== Sus scrofa Elongation factor 1-alpha (LOC100620900) ==

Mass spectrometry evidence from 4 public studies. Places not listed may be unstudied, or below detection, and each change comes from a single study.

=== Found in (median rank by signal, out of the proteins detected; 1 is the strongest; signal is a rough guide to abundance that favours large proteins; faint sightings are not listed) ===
heart — no. 110 of 2400 (1 study)
oocytes — no. 160 of 1700 (1 study)
caudate nucleus — no. 3000 of 5100 (1 study)
pituitary gland — no. 3400 of 6400 (1 study)